**NLRC4 NLR family CARD domain-containing protein 4 in Homo sapiens**

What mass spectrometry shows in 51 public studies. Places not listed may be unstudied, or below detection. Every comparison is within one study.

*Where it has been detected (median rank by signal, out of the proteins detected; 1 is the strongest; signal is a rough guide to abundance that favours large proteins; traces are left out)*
neutrophils  no. 570 of 3100 (4 studies, 360 to 870)
low-density neutrophils  no. 600 of 3200 (1 study)
sputum  no. 570 of 2600 (1 study)
blood neutrophils  no. 790 of 3500 (10 studies, middle half 400 to 1200)
vertebra bone marrow  no. 1200 of 5400 (1 study)
iPSC-derived microglia  no. 1300 of 6500 (3 studies, 780 to 1800)
pelvis bone marrow  no. 1500 of 5500 (1 study)
pelvis  no. 1600 of 5400 (1 study)
monocytes  no. 1200 of 2900 (2 studies, 1000 to 1400)
monocytes (Homo sapiens with Zika virus)  no. 1200 of 2800 (1 study)
pleura  no. 1800 of 5500 (1 study)
gingival crevicular fluid (Homo sapiens with microbial community)  no. 1300 of 2500 (1 study)
intermediate monocytes  no. 1700 of 4100 (1 study)
monocyte-derived mature dendritic cells (Homo sapiens with Human alphaherpesvirus 2)  no. 1900 of 3900 (1 study)
mature monocyte-derived dendritic cells (Homo sapiens with human herpesvirus 2)  no. 1900 of 3800 (1 study)
heart left ventricle  no. 2300 of 5500 (1 study)
vertebra  no. 2400 of 5700 (1 study)
NB4 cells  no. 2000 of 3800 (1 study)
monocyte-derived mature dendritic cells  no. 2000 of 3900 (1 study)
kidney  no. 1800 of 2900 (1 study)
macrophages  no. 2100 of 3900 (1 study)
monocyte-derived mature dendritic cells (Homo sapiens with Human alphaherpesvirus 1)  no. 2200 of 3900 (1 study)
mature monocyte-derived dendritic cells  no. 2100 of 3800 (1 study)
microglia  no. 3100 of 7200 (1 study)
bronchoalveolar lavage fluid  no. 2500 of 4600 (1 study)
skull bone marrow  no. 2600 of 4300 (1 study)
Calu-3 cells  no. 3400 of 7400 (1 study)
skull  no. 2900 of 5100 (1 study)
monocyte-derived macrophages  no. 3100 of 5800 (3 studies, 2500 to 3600)
Caco-2 cells  no. 3600 of 7400 (1 study)
Calu-3 cells (Homo sapiens with Severe acute respiratory syndrome coronavirus 2)  no. 3700 of 7400 (1 study)
Caco-2 cells (Homo sapiens with Severe acute respiratory syndrome coronavirus 2)  no. 3700 of 7400 (1 study)
Huh7 cells (Homo sapiens with Severe acute respiratory syndrome coronavirus 2)  no. 4200 of 7600 (1 study)
293T cells  no. 4200 of 7600 (1 study)
liver metastasis  no. 4100 of 7000 (1 study)
iPSC-derived macrophages  no. 4200 of 7200 (2 studies, 2800 to 5500)
293T cells (Homo sapiens with Severe acute respiratory syndrome coronavirus 2)  no. 4300 of 7600 (1 study)
Huh7 cells  no. 4800 of 8700 (2 studies, 4200 to 5400)
lung  no. 5200 of 9800 (2 studies, 4800 to 5600)
peripheral blood mononuclear cells  no. 4200 of 6300 (3 studies, 2500 to 4500)
pericytes  no. 4400 of 6500 (1 study)
THP-1 macrophages (Homo sapiens with Vaccinia virus)  no. 5000 of 7200 (1 study)
THP-1 macrophages  no. 5000 of 7100 (1 study)

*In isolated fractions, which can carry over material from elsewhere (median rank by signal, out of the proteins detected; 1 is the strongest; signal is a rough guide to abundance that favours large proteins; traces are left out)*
neutrophils, cytosol  no. 360 of 1500 (1 study)

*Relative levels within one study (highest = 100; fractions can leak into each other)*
Kupffer cells 100

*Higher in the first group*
CB039 (24 h) vs DMSO, in human HCT-116 colon cancer cells: 1.7-fold (n=4)
iPSC 201B7 vs parental dermal fibroblasts, in human induced pluripotent stem cells 201B7 vs human dermal fibroblasts HDF1388 in culture: quantified only in iPSC (n=3)
periprosthetic joint infection vs non-infectious arthroplasty failure, in sonicate fluid from arthroplasty components removed at revision surgery from people: 23-fold (n=24)

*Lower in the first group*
10 mM FAC with copper vs 10 mM FAC alone, in human Huh7 hepatoma cells: 1.5-fold (n=4)
elexacaftor/tezacaftor/ivacaftor therapy (3 months) vs before therapy, in cystic fibrosis, in sputum of adults and adolescents: 2.3-fold (n=33)
primary ciliary dyskinesia vs cystic fibrosis before therapy, in sputum of adults and adolescents: 3.3-fold (n=29)
ELX/TEZ/IVA treatment vs baseline before treatment, in sputum of people with cystic fibrosis: 2.5-fold (n=23)

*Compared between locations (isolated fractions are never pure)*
low-density vs normal-density neutrophils, both from G-CSF-treated donors, in Homo sapiens: 2.2-fold lower (n=6)
skull vs pelvis, in Homo sapiens: 1.9-fold lower (n=15)